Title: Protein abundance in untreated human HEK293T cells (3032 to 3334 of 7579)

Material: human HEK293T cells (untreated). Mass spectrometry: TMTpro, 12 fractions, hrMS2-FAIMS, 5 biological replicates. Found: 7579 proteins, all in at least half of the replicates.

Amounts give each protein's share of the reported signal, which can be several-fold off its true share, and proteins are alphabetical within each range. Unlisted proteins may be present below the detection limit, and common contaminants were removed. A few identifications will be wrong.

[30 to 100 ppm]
- ABI1 Abl interactor 1 [Q8IZP0]
- ACTR2 Actin-related protein 2 [P61160]
- ACTR5 Actin-related protein 5 [Q9H9F9]
- ADGRL2 Adhesion G protein-coupled receptor L2 [O95490]
- ADO 2-aminoethanethiol dioxygenase [Q96SZ5]
- AFTPH Aftiphilin [Q6ULP2]
- AK4 Adenylate kinase 4, mitochondrial [P27144]
- AKAP1 A-kinase anchor protein 1, mitochondrial [Q92667]
- ALAS1 5-aminolevulinate synthase, non-specific, mitochondrial [P13196]
- ALDH5A1 Succinate-semialdehyde dehydrogenase, mitochondrial [P51649]
- ANKZF1 tRNA endonuclease ANKZF1 [Q9H8Y5]
- AP3S1 AP-3 complex subunit sigma-1 [Q92572]
- APRT Adenine phosphoribosyltransferase [P07741]
- AQR RNA helicase aquarius [O60306]
- ARHGEF11 Rho guanine nucleotide exchange factor 11 [O15085]
- ARHGEF12 Rho guanine nucleotide exchange factor 12 [Q9NZN5]
- ARID3B AT-rich interactive domain-containing protein 3B [Q8IVW6]
- ARK2N Protein ARK2N [Q96B23]
- ARPC1B Actin-related protein 2/3 complex subunit 1B [O15143]
- ASAP1 Arf-GAP with SH3 domain, ANK repeat and PH domain-containing protein 1 [Q9ULH1]
- ASS1 Argininosuccinate synthase [P00966]
- ATAD2B ATPase family AAA domain-containing protein 2B [Q9ULI0]
- ATOX1 Copper transport protein ATOX1 [O00244]
- ATP6V1G1 V-type proton ATPase subunit G 1 [O75348]
- ATR Serine/threonine-protein kinase ATR [Q13535]
- AXIN1 Axin-1 [O15169]
- BAG2 BAG family molecular chaperone regulator 2 [O95816]
- BCL9 B-cell CLL/lymphoma 9 protein [O00512]
- BCR Breakpoint cluster region protein [P11274]
- BRAT1 Integrator complex assembly factor BRAT1 [Q6PJG6]
- BRD3 Bromodomain-containing protein 3 [Q15059]
- BUD23 18S rRNA (guanine-N(7))-methyltransferase [O43709]
- C17orf75 Protein Njmu-R1 [Q9HAS0]
- C2orf49 Ashwin [Q9BVC5]
- CAMK1D Calcium/calmodulin-dependent protein kinase type 1D [Q8IU85]
- CAPZA2 F-actin-capping protein subunit alpha-2 [P47755]
- CASKIN2 Caskin-2 [Q8WXE0]
- CASP3 Caspase-3 [P42574]
- CBX2 Chromobox protein homolog 2 [Q14781]
- CCDC134 Coiled-coil domain-containing protein 134 [Q9H6E4]
- CCDC59 Thyroid transcription factor 1-associated protein 26 [Q9P031]
- CD320 CD320 antigen [Q9NPF0]
- CDC20 Cell division cycle protein 20 homolog [Q12834]
- CDC6 Cell division control protein 6 homolog [Q99741]
- CDCA2 Cell division cycle-associated protein 2 [Q69YH5]
- CENPI Centromere protein I [Q92674]
- CENPK Centromere protein K [Q9BS16]
- CENPV Centromere protein V [Q7Z7K6]
- CEP97 Centrosomal protein of 97 kDa [Q8IW35]
- CFAP20 Cilia- and flagella-associated protein 20 [Q9Y6A4]
- CFAP298 Cilia- and flagella-associated protein 298 [P57076]
- CHMP5 Charged multivesicular body protein 5 [Q9NZZ3]
- CHMP7 Charged multivesicular body protein 7 [Q8WUX9]
- CIR1 Corepressor interacting with RBPJ 1 [Q86X95]
- CMC2 COX assembly mitochondrial protein 2 homolog [Q9NRP2]
- CMC4 Cx9C motif-containing protein 4 [P56277]
- CMPK1 UMP-CMP kinase [P30085]
- COG4 Conserved oligomeric Golgi complex subunit 4 [Q9H9E3]
- COIL Coilin [P38432]
- COPS2 COP9 signalosome complex subunit 2 [P61201]
- COQ8A Atypical kinase COQ8A, mitochondrial [Q8NI60]
- CORO1A Coronin-1A [P31146]
- CRBN Protein cereblon [Q96SW2]
- CSPP1 Centrosome and spindle pole-associated protein 1 [Q1MSJ5]
- CSRP2 Cysteine and glycine-rich protein 2 [Q16527]
- CTDSPL2 CTD small phosphatase-like protein 2 [Q05D32]
- CTPS2 CTP synthase 2 [Q9NRF8]
- CUL4A Cullin-4A [Q13619]
- CYB5R4 Cytochrome b5 reductase 4 [Q7L1T6]
- CYBA Cytochrome b-245 light chain [P13498]
- CYFIP1 Cytoplasmic FMR1-interacting protein 1 [Q7L576]
- DAP3 Small ribosomal subunit protein mS29 [P51398]
- DCAF7 DDB1- and CUL4-associated factor 7 [P61962]
- DCAF8 DDB1- and CUL4-associated factor 8 [Q5TAQ9]
- DCTD Deoxycytidylate deaminase [P32321]
- DHRS4 Dehydrogenase/reductase SDR family member 4 [Q9BTZ2]
- DHX34 Probable ATP-dependent RNA helicase DHX34 [Q14147]
- DMAP1 DNA methyltransferase 1-associated protein 1 [Q9NPF5]
- DNAJC10 DnaJ homolog subfamily C member 10 [Q8IXB1]
- DNAJC11 DnaJ homolog subfamily C member 11 [Q9NVH1]
- DNAJC12 DnaJ homolog subfamily C member 12 [Q9UKB3]
- DNMT3A DNA (cytosine-5)-methyltransferase 3A [Q9Y6K1]
- DUSP12 Dual specificity protein phosphatase 12 [Q9UNI6]
- EAPP E2F-associated phosphoprotein [Q56P03]
- ECD Protein ecdysoneless homolog [O95905]
- EFHD1 EF-hand domain-containing protein D1 [Q9BUP0]
- EIF1AX Eukaryotic translation initiation factor 1A, X-chromosomal [P47813]
- EPS8 Epidermal growth factor receptor kinase substrate 8 [Q12929]
- ETFDH Electron transfer flavoprotein-ubiquinone oxidoreductase, mitochondrial [Q16134]
- EXO1 Exonuclease 1 [Q9UQ84]
- EXOC5 Exocyst complex component 5 [O00471]
- FAIM Fas apoptotic inhibitory molecule 1 [Q9NVQ4]
- FAM118B Protein FAM118B [Q9BPY3]
- FAM32A Protein FAM32A [Q9Y421]
- FBLIM1 Filamin-binding LIM protein 1 [Q8WUP2]
- FIGNL1 Fidgetin-like protein 1 [Q6PIW4]
- FNBP1L Formin-binding protein 1-like [Q5T0N5]
- FNTA Protein farnesyltransferase/geranylgeranyltransferase type-1 subunit alpha [P49354]
- FXR1 RNA-binding protein FXR1 [P51114]
- GAA Lysosomal alpha-glucosidase [P10253]
- GATB Glutamyl-tRNA(Gln) amidotransferase subunit B, mitochondrial [O75879]
- GEMIN6 Gem-associated protein 6 [Q8WXD5]
- GEMIN8 Gem-associated protein 8 [Q9NWZ8]
- GINS1 DNA replication complex GINS protein PSF1 [Q14691]
- GIT2 ARF GTPase-activating protein GIT2 [Q14161]
- GMEB1 Glucocorticoid modulatory element-binding protein 1 [Q9Y692]
- GPALPP1 GPALPP motifs-containing protein 1 [Q8IXQ4]
- GPATCH1 G patch domain-containing protein 1 [Q9BRR8]
- GRHPR Glyoxylate reductase/hydroxypyruvate reductase [Q9UBQ7]
- GSK3A Glycogen synthase kinase-3 alpha [P49840]
- GSTK1 Glutathione S-transferase kappa 1 [Q9Y2Q3]
- GTF3C2 General transcription factor 3C polypeptide 2 [Q8WUA4]
- GTF3C3 General transcription factor 3C polypeptide 3 [Q9Y5Q9]
- HACD3 Very-long-chain (3R)-3-hydroxyacyl-CoA dehydratase 3 [Q9P035]
- HDAC6 Protein deacetylase HDAC6 [Q9UBN7]
- HECTD3 E3 ubiquitin-protein ligase HECTD3 [Q5T447]
- HERC4 Probable E3 ubiquitin-protein ligase HERC4 [Q5GLZ8]
- HERC5 E3 ISG15--protein ligase HERC5 [Q9UII4]
- HLA-A HLA class I histocompatibility antigen, A alpha chain [P04439]
- HOXA9 Homeobox protein Hox-A9 [P31269]
- HSD17B10 3-hydroxyacyl-CoA dehydrogenase type-2 [Q99714]
- HSD17B12 Very-long-chain 3-oxoacyl-CoA reductase [Q53GQ0]
- ICE1 Little elongation complex subunit 1 [Q9Y2F5]
- IFT25 Intraflagellar transport protein 25 homolog [Q9Y547]
- INTS2 Integrator complex subunit 2 [Q9H0H0]
- INTS9 Integrator complex subunit 9 [Q9NV88]
- IPO8 Importin-8 [O15397]
- IRAK1 Interleukin-1 receptor-associated kinase 1 [P51617]
- ISG20L2 Interferon-stimulated 20 kDa exonuclease-like 2 [Q9H9L3]
- JAM3 Junctional adhesion molecule C [Q9BX67]
- JPT1 Jupiter microtubule associated homolog 1 [Q9UK76]
- KAT6B Histone acetyltransferase KAT6B [Q8WYB5]
- KATNAL1 Katanin p60 ATPase-containing subunit A-like 1 [Q9BW62]
- KCTD10 BTB/POZ domain-containing adapter for CUL3-mediated RhoA degradation protein 3 [Q9H3F6]
- KDM5C Lysine-specific demethylase 5C [P41229]
- KHDC4 KH homology domain-containing protein 4 [Q7Z7F0]
- KIAA1191 Putative monooxygenase p33MONOX [Q96A73]
- KIF1C Kinesin-like protein KIF1C [O43896]
- KIF5C Kinesin heavy chain isoform 5C [O60282]
- LAMP1 Lysosome-associated membrane glycoprotein 1 [P11279]
- LIN54 Protein lin-54 homolog [Q6MZP7]
- LIN9 Protein lin-9 homolog [Q5TKA1]
- LRRFIP2 Leucine-rich repeat flightless-interacting protein 2 [Q9Y608]
- LTN1 E3 ubiquitin-protein ligase listerin [O94822]
- LTV1 Protein LTV1 homolog [Q96GA3]
- MARCKSL1 MARCKS-related protein [P49006]
- MAZ Myc-associated zinc finger protein [P56270]
- MCUB Calcium uniporter regulatory subunit MCUb, mitochondrial [Q9NWR8]
- MEA1 Male-enhanced antigen 1 [Q16626]
- MED24 Mediator of RNA polymerase II transcription subunit 24 [O75448]
- MINK1 Misshapen-like kinase 1 [Q8N4C8]
- MKRN1 E3 ubiquitin-protein ligase makorin-1 [Q9UHC7]
- MMUT Methylmalonyl-CoA mutase, mitochondrial [P22033]
- MPI Mannose-6-phosphate isomerase [P34949]
- MPST 3-mercaptopyruvate sulfurtransferase [P25325]
- MRPL12 Large ribosomal subunit protein bL12m [P52815]
- MRPL40 Large ribosomal subunit protein mL40 [Q9NQ50]
- MRPL47 Large ribosomal subunit protein uL29m [Q9HD33]
- MRPS10 Small ribosomal subunit protein uS10m [P82664]
- MSTO1 Protein misato homolog 1 [Q9BUK6]
- MTIF2 Translation initiation factor IF-2, mitochondrial [P46199]
- NAA38 N-alpha-acetyltransferase 38, NatC auxiliary subunit [Q9BRA0]
- NAF1 H/ACA ribonucleoprotein complex non-core subunit NAF1 [Q96HR8]
- NARS2 Asparaginyl-tRNA synthetase [Q96I59]
- NAV1 Neuron navigator 1 [Q8NEY1]
- NAXE NAD(P)H-hydrate epimerase [Q8NCW5]
- NCBP2 Nuclear cap-binding protein subunit 2 [P52298]
- NCDN Neurochondrin [Q9UBB6]
- NCKAP5L Nck-associated protein 5-like [Q9HCH0]
- NCOA6 Nuclear receptor coactivator 6 [Q14686]
- NECAP1 Adaptin ear-binding coat-associated protein 1 [Q8NC96]
- NECAP2 Adaptin ear-binding coat-associated protein 2 [Q9NVZ3]
- NEXN Nexilin [Q0ZGT2]
- NFXL1 NF-X1-type zinc finger protein NFXL1 [Q6ZNB6]
- NHP2 H/ACA ribonucleoprotein complex subunit 2 [Q9NX24]
- NIT1 Deaminated glutathione amidase [Q86X76]
- NUP210 Nuclear pore membrane glycoprotein 210 [Q8TEM1]
- NUP43 Nucleoporin Nup43 [Q8NFH3]
- NUP62 Nuclear pore glycoprotein p62 [P37198]
- OSBPL3 Oxysterol-binding protein-related protein 3 [Q9H4L5]
- OSGEP tRNA N6-adenosine threonylcarbamoyltransferase [Q9NPF4]
- OTUB1 Ubiquitin thioesterase OTUB1 [Q96FW1]
- OXCT1 Succinyl-CoA:3-ketoacid coenzyme A transferase 1, mitochondrial [P55809]
- OXR1 Oxidation resistance protein 1 [Q8N573]
- PAIP1 Polyadenylate-binding protein-interacting protein 1 [Q9H074]
- PAIP2B Polyadenylate-binding protein-interacting protein 2B [Q9ULR5]
- PAK4 Serine/threonine-protein kinase PAK 4 [O96013]
- PALM2AKAP2 PALM2-AKAP2 fusion protein [Q9Y2D5]
- PAPSS2 Bifunctional 3'-phosphoadenosine 5'-phosphosulfate synthase 2 [O95340]
- PCYOX1 Prenylcysteine oxidase 1 [Q9UHG3]
- PCYOX1L Prenylcysteine oxidase 1-like [Q8NBM8]
- PDCD2L Programmed cell death protein 2-like [Q9BRP1]
- PDLIM3 PDZ and LIM domain protein 3 [Q53GG5]
- PDPR Pyruvate dehydrogenase phosphatase regulatory subunit, mitochondrial [Q8NCN5]
- PFDN5 Prefoldin subunit 5 [Q99471]
- PHF23 PHD finger protein 23 [Q9BUL5]
- PI4KB Phosphatidylinositol 4-kinase beta [Q9UBF8]
- PIKFYVE 1-phosphatidylinositol 3-phosphate 5-kinase [Q9Y2I7]
- PLBD2 Putative phospholipase B-like 2 [Q8NHP8]
- PLXNB2 Plexin-B2 [O15031]
- PMM2 Phosphomannomutase 2 [O15305]
- POGLUT2 Protein O-glucosyltransferase 2 [Q6UW63]
- POLR1G DNA-directed RNA polymerase I subunit RPA34 [O15446]
- POLR3D DNA-directed RNA polymerase III subunit RPC4 [P05423]
- PPIC Peptidyl-prolyl cis-trans isomerase C [P45877]
- PPM1F Protein phosphatase 1F [P49593]
- PPP3CB Serine/threonine-protein phosphatase 2B catalytic subunit beta isoform [P16298]
- PROSER1 Proline and serine-rich protein 1 [Q86XN7]
- PRPF18 Pre-mRNA-splicing factor 18 [Q99633]
- PRPF38B Pre-mRNA-splicing factor 38B [Q5VTL8]
- PUS1 Pseudouridylate synthase 1 homolog [Q9Y606]
- R3HDM1 R3H domain-containing protein 1 [Q15032]
- RAB14 Ras-related protein Rab-14 [P61106]
- RAB3B Ras-related protein Rab-3B [P20337]
- RAB8A Ras-related protein Rab-8A [P61006]
- RABEPK Rab9 effector protein with kelch motifs [Q7Z6M1]
- RABL2B Rab-like protein 2B [Q9UNT1]
- RACGAP1 Rac GTPase-activating protein 1 [Q9H0H5]
- RAD51AP1 RAD51-associated protein 1 [Q96B01]
- RAF1 RAF proto-oncogene serine/threonine-protein kinase [P04049]
- RAPH1 Ras-associated and pleckstrin homology domains-containing protein 1 [Q70E73]
- RASA2 Ras GTPase-activating protein 2 [Q15283]
- RBMS2 RNA-binding motif, single-stranded-interacting protein 2 [Q15434]
- RBMXL3 RNA-binding motif protein, X-linked-like-3 [Q8N7X1]
- RCOR1 REST corepressor 1 [Q9UKL0]
- RDH13 Retinol dehydrogenase 13 [Q8NBN7]
- REL Proto-oncogene c-Rel [Q04864]
- RHOG Rho-related GTP-binding protein RhoG [P84095]
- RNPC3 RNA-binding region-containing protein 3 [Q96LT9]
- RP9 Retinitis pigmentosa 9 protein [Q8TA86]
- RPIA Ribose-5-phosphate isomerase [P49247]
- RRP8 Ribosomal RNA-processing protein 8 [O43159]
- RSRC2 Arginine/serine-rich coiled-coil protein 2 [Q7L4I2]
- SAP30BP SAP30-binding protein [J3QQJ0]
- SCYL2 SCY1-like protein 2 [Q6P3W7]
- SDCCAG8 Serologically defined colon cancer antigen 8 [Q86SQ7]
- SEC13 Protein SEC13 homolog [P55735]
- SEC23B Protein transport protein Sec23B [Q15437]
- SEC24A Protein transport protein Sec24A [O95486]
- SENP6 Sentrin-specific protease 6 [Q9GZR1]
- SEPHS2 Selenide, water dikinase 2 [Q99611]
- SF3B5 Splicing factor 3B subunit 5 [Q9BWJ5]
- SH3GL3 Endophilin-A3 [Q99963]
- SHCBP1 SHC SH2 domain-binding protein 1 [Q8NEM2]
- SIN3B Paired amphipathic helix protein Sin3b [O75182]
- SKA1 SKA complex subunit 1 [Q96BD8]
- SKA2 Spindle and kinetochore-associated protein 2 [Q8WVK7]
- SLAIN2 SLAIN motif-containing protein 2 [Q9P270]
- SLC27A4 Long-chain fatty acid transport protein 4 [Q6P1M0]
- SNCA Alpha-synuclein [P37840]
- SNX27 Sorting nexin-27 [Q96L92]
- SREBF2 Sterol regulatory element-binding protein 2 [Q12772]
- SRSF2 Serine/arginine-rich splicing factor 2 [Q01130]
- STAG1 Cohesin subunit SA-1 [Q8WVM7]
- STK4 Serine/threonine-protein kinase 4 [Q13043]
- STX5 Syntaxin-5 [Q13190]
- TAF6 Transcription initiation factor TFIID subunit 6 [P49848]
- TAF6L TAF6-like RNA polymerase II p300/CBP-associated factor-associated factor 65 kDa subunit 6L [Q9Y6J9]
- TANC1 Protein TANC1 [Q9C0D5]
- TBC1D22A TBC1 domain family member 22A [Q8WUA7]
- TCF3 Transcription factor E2-alpha [P15923]
- THTPA Thiamine-triphosphatase [Q9BU02]
- TMED10 Transmembrane emp24 domain-containing protein 10 [P49755]
- TMEM263 Transmembrane protein 263 [Q8WUH6]
- TMEM33 Transmembrane protein 33 [P57088]
- TPP1 Tripeptidyl-peptidase 1 [O14773]
- TRIM26 Tripartite motif-containing protein 26 [Q12899]
- TRIP13 Pachytene checkpoint protein 2 homolog [Q15645]
- TRMT112 Multifunctional methyltransferase subunit TRM112-like protein [Q9UI30]
- TRMT2A tRNA (uracil-5-)-methyltransferase homolog A [Q8IZ69]
- TRMU Mitochondrial tRNA-specific 2-thiouridylase 1 [O75648]
- TTC19 Tetratricopeptide repeat protein 19, mitochondrial [Q6DKK2]
- TTC38 Tetratricopeptide repeat protein 38 [Q5R3I4]
- TUBA1C Tubulin alpha-1C chain [Q9BQE3]
- TUT7 Terminal uridylyltransferase 7 [Q5VYS8]
- UBE2E3 Ubiquitin-conjugating enzyme E2 E3 [Q969T4]
- UBE2G1 Ubiquitin-conjugating enzyme E2 G1 [P62253]
- UBE2I SUMO-conjugating enzyme UBC9 [P63279]
- UBLCP1 Ubiquitin-like domain-containing CTD phosphatase 1 [Q8WVY7]
- UBN1 Ubinuclein-1 [Q9NPG3]
- UCK1 Uridine-cytidine kinase 1 [Q9HA47]
- UFM1 Ubiquitin-fold modifier 1 [P61960]
- UQCRC1 Cytochrome b-c1 complex subunit 1, mitochondrial [P31930]
- UQCRH Cytochrome b-c1 complex subunit 6, mitochondrial [P07919]
- USP13 Ubiquitin carboxyl-terminal hydrolase 13 [Q92995]
- USP34 Ubiquitin carboxyl-terminal hydrolase 34 [Q70CQ2]
- UTP3 Something about silencing protein 10 [Q9NQZ2]
- UVRAG UV radiation resistance-associated gene protein [Q9P2Y5]
- VAC14 Protein VAC14 homolog [Q08AM6]
- VPS16 Vacuolar protein sorting-associated protein 16 homolog [Q9H269]
- VPS26B Vacuolar protein sorting-associated protein 26B [Q4G0F5]
- VTA1 Vacuolar protein sorting-associated protein VTA1 homolog [Q9NP79]
- WDR4 tRNA (guanine-N(7)-)-methyltransferase non-catalytic subunit WDR4 [P57081]
- WDR76 WD repeat-containing protein 76 [Q9H967]
- WDR77 Methylosome protein WDR77 [Q9BQA1]
- WRN Bifunctional 3'-5' exonuclease/ATP-dependent helicase WRN [Q14191]
- WRNIP1 ATPase WRNIP1 [Q96S55]
- XAB2 Pre-mRNA-splicing factor SYF1 [Q9HCS7]
- YKT6 Synaptobrevin homolog YKT6 [O15498]
- ZBTB10 Zinc finger and BTB domain-containing protein 10 [Q96DT7]
- ZMYM2 Zinc finger MYM-type protein 2 [Q9UBW7]
- ZNF768 Zinc finger protein 768 [Q9H5H4]
- ZWILCH Protein zwilch homolog [Q9H900]